Title: Rattus norvegicus Ppp1ca, Serine/threonine-protein phosphatase PP1-alpha catalytic subunit

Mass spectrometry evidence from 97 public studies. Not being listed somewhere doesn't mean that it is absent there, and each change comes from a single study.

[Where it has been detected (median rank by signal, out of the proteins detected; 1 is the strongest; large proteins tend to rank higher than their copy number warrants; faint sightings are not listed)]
cultured neuronal cells: no. 320 of 6300 (1 study)
medial amygdala: no. 340 of 4500 (1 study)
bone marrow mesenchymal stromal cells: no. 470 of 7300 (1 study)
oligodendrocyte precursor cells: no. 350 of 3400 (1 study)
RCS cells: no. 340 of 3400 (1 study)
visual cortex: no. 260 of 1900 (1 study)
astrocytes: no. 370 of 3700 (1 study)
INS-1E cells: no. 550 of 6300 (2 studies, 350 to 740)
cardiomyocyte-neuron co-culture: no. 380 of 2500 (1 study)
cortical neurons: no. 480 of 3300 (2 studies, 460 to 510)
nucleus accumbens: no. 650 of 5900 (2 studies, 460 to 840)
INS-1 832/13 cells: no. 500 of 3200 (1 study)
cochlea: no. 400 of 2000 (1 study)
NR8383 cells: no. 540 of 3700 (2 studies, 440 to 650)
trigeminal ganglion: no. 630 of 4800 (1 study)
cardiac fibroblasts: no. 490 of 2800 (1 study)
frontal cortex: no. 720 of 5800 (2 studies, 230 to 1200)
cerebellum molecular layer: no. 690 of 5100 (1 study)
hippocampus: no. 660 of 4400 (9 studies, middle half 360 to 810)
PC12 cells: no. 600 of 3600 (3 studies, 480 to 670)
spinal dorsal horn: no. 410 of 1700 (1 study)
primitive heart tube: no. 850 of 7100 (1 study)
lung: no. 740 of 5100 (3 studies, 510 to 980)
spleen: no. 540 of 2600 (1 study)
cerebellar white matter: no. 750 of 4900 (1 study)
heart primordium: no. 960 of 7200 (1 study)
glomerulus: no. 890 of 6200 (1 study)
Sertoli cells: no. 780 of 4400 (1 study)
C6 cells: no. 430 of 1300 (1 study)
spinal cord: no. 940 of 6200 (3 studies, 330 to 1400)
atrial cardiomyocytes: no. 820 of 4400 (1 study)
brain: no. 690 of 3000 (6 studies, 300 to 1200)
INS-1 cells: no. 890 of 5000 (1 study)
neocortex: no. 810 of 3300 (1 study)
prostate: no. 890 of 3900 (1 study)
kidney: no. 950 of 4000 (4 studies, 920 to 1000)
cerebrospinal fluid: no. 490 of 990 (1 study)
kidney tubules: no. 1200 of 5900 (1 study)
cardiomyocytes: no. 1000 of 4000 (3 studies, 470 to 1500)
R28 cells: no. 1100 of 4200 (1 study)
heart: no. 1100 of 4200 (9 studies, middle half 860 to 1200)
cerebral cortex: no. 1200 of 3900 (1 study)
thymus: no. 1200 of 3800 (1 study)
skeletal muscle: no. 1000 of 2600 (2 studies, 830 to 1200)
heart left ventricle: no. 1200 of 3300 (2 studies, 660 to 1700)
medial prefrontal cortex: no. 1500 of 4500 (1 study)
bronchoalveolar lavage fluid: no. 740 of 1100 (1 study)
ovary: no. 1100 of 2400 (1 study)
liver: no. 1400 of 3500 (9 studies, middle half 1100 to 1700)
biotube graft: no. 950 of 1600 (1 study)
colon: no. 1000 of 1800 (1 study)
testis: no. 1400 of 3100 (3 studies, 1000 to 2000)
heart ventricle: no. 1200 of 2100 (1 study)
right atrium: no. 2000 of 5700 (1 study)
left atrium: no. 1900 of 5600 (1 study)
left ventricle: no. 2000 of 5400 (1 study)
right ventricle: no. 2200 of 5300 (1 study)
submandibular gland: no. 2300 of 4700 (1 study)
spermatocytes: no. 2300 of 4300 (1 study)
spermatids: no. 2300 of 4200 (1 study)
neurointermediate lobe of pituitary: no. 4100 of 7000 (1 study)

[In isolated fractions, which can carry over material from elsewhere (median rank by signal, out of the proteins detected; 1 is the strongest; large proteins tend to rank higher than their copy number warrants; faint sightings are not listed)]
INS-1E cells, nucleus: no. 180 of 9300 (1 study)
INS-1E cells, cytoplasm: no. 290 of 6800 (1 study)
frontal cortex, synaptosomes: no. 280 of 6700 (1 study)
forebrain, nucleus: no. 120 of 850 (1 study)
prefrontal cortex, non-synaptic mitochondria: no. 150 of 960 (1 study)
prefrontal cortex, synaptosomes: no. 210 of 1800 (1 study)
INS-1E cells, membranes: no. 490 of 9300 (1 study)
cultured neuronal cells, culture medium: no. 310 of 2900 (1 study)
prefrontal cortex, synaptosol: no. 190 of 850 (1 study)
striatum, membranes: no. 330 of 2400 (1 study)
prefrontal cortex, cytosol: no. 250 of 1200 (2 studies, 240 to 250)
PC12 cells, culture medium: no. 360 of 1600 (2 studies, 310 to 410)
hippocampus, synaptoneurosomes: no. 690 of 3800 (1 study)
cultured neurons, membranes: no. 560 of 2300 (1 study)
brain, synaptic vesicles: no. 680 of 3200 (1 study)

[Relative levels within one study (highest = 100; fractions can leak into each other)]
brain 100, lung 64, spleen 53, kidney 33, down to heart 16
lung 100, kidney 82, skeletal muscle 53, testis 47
fractions of INS-1E cells: nucleus 100, cytoplasm 52, whole 29, membranes 21

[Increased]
4 h after 13.5 min ischemia-reperfusion vs early time point, without preconditioning [left ventricular myocardium of adult male Sprague-Dawley rats]: 1.5-fold (n=8)
3 days of differentiation vs undifferentiated myoblasts [membrane-enriched fraction of rat L6 myoblast cell line differentiated into myotubes]: 1.5-fold (n=3)
7-day myotubes vs undifferentiated myoblasts [membrane-enriched fraction of rat L6 myoblast cell line differentiated into myotubes]: 1.6-fold (n=3)

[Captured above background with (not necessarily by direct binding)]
AKAP2 immunoprecipitation vs control IgG [anti-AKAP2 immunoprecipitations from primary rat cardiac fibroblasts]: 5.1-fold (n=3)

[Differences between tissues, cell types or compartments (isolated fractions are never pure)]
synaptic vesicle fraction vs synaptosome fraction [Rattus norvegicus brain]: 3.3-fold lower (n=3)
brain vs liver [Rattus norvegicus]: 2.2-fold higher (n=3)
defect callus with scaffold vs contralateral bone, diabetic rats, 21 days [femoral bone tissue of rats]: 1.4-fold lower (n=4)
membrane fraction vs total lysate [Rattus norvegicus INS-1E cells]: 1.7-fold lower (n=3)
nucleus vs total lysate [Rattus norvegicus INS-1E cells]: 3.2-fold higher (n=3)
liver vs brain [Rattus norvegicus]: 6.2-fold lower (n=8, technical repeats)
skeletal muscle vs heart [Rattus norvegicus]: 2-fold higher (n=8, technical repeats)
testis vs kidney [Rattus norvegicus]: 1.7-fold lower (n=4)